Leishmania donovani LDBPK_351440, 60S ribosomal protein L2, putative [E9BS20]

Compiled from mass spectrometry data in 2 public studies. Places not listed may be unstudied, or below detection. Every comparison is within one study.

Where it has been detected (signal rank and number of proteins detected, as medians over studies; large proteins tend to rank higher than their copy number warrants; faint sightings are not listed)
• cultured cells: #740 of 5800 (2 studies, 54 to 1400)
• axenic amastigotes: #880 of 2500 (1 study)

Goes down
• 24 h putrescine starvation vs putrescine-supplemented 0 h, in Leishmania donovani ornithine decarboxylase deletion (del-odc) promastigotes: 1.5-fold (n=3)
• 48 h putrescine starvation vs putrescine-supplemented 0 h, in Leishmania donovani ornithine decarboxylase deletion (del-odc) promastigotes: 2.1-fold (n=3)